## dnaK (Chaperone protein DnaK) in Bacteroides thetaiotaomicron

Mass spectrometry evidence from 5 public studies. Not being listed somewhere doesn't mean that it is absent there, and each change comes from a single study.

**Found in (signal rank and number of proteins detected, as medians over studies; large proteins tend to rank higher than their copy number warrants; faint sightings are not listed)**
cultured cells (Bacteroides thetaiotaomicron with Agathobacter rectalis) [#9 of 2000 (1 study)]
cultured cells [#36 of 1900 (4 studies, 7 to 63)]

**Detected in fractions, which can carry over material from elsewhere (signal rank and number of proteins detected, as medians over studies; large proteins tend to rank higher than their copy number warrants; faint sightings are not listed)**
cultured cells, membranes [#190 of 3200 (1 study)]

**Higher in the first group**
BT1221 (G6PDH) deletion vs wild type [whole cells of Bacteroides thetaiotaomicron VPI-5482]: 2.5× (n=6)
rokA (glucokinase) deletion vs wild type [whole cells of Bacteroides thetaiotaomicron VPI-5482]: 2.2× (n=5)

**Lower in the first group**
egg-white protein vs glucose as sole carbon source [Bacteroides thetaiotaomicron VPI-5482 cultures in minimal medium]: 1.7× (n=3)
mucin vs glucose as sole carbon source [Bacteroides thetaiotaomicron VPI-5482 cultures in minimal medium]: 1.6× (n=3)
soy protein vs glucose as sole carbon source [Bacteroides thetaiotaomicron VPI-5482 cultures in minimal medium]: 1.6× (n=3)
ppGpp0 in rokA deletion vs rokA deletion alone [whole cells of Bacteroides thetaiotaomicron VPI-5482]: 1.6× (n=5)